**serS, Serine--tRNA ligase, Pseudomonas putida**

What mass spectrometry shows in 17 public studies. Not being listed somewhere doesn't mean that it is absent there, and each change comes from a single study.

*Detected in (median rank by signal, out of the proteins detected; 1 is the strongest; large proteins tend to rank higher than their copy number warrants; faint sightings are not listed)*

cultured cells	rank 260 of 2000 (16 studies, middle half 230 to 290)

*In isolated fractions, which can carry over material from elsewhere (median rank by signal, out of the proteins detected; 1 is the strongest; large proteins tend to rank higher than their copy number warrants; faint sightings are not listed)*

cultured cells, membranes	rank 250 of 2400 (1 study)

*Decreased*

crcB deletion vs wild type, both without NaF [Pseudomonas putida KT2440 cells in early exponential growth]: 2.1-fold (n=3)